camk2d2, Calcium/calmodulin-dependent protein kinase type II delta 2 chain in Danio rerio [Q6DGS3]

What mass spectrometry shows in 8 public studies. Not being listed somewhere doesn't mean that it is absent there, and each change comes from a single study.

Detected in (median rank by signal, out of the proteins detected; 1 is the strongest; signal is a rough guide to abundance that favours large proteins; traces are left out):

retina	#36 of 1300 (1 study)
brain	#43 of 800 (1 study)
telencephalon	#140 of 700 (1 study)
ventricle	#460 of 5000 (1 study)
atrium	#530 of 5300 (1 study)
tectum and habenula	#230 of 720 (1 study)
larva	#810 of 1300 (1 study)
eye	#1900 of 2700 (1 study)
embryo	#3300 of 7700 (1 study)
larval trunk	#3200 of 6800 (1 study)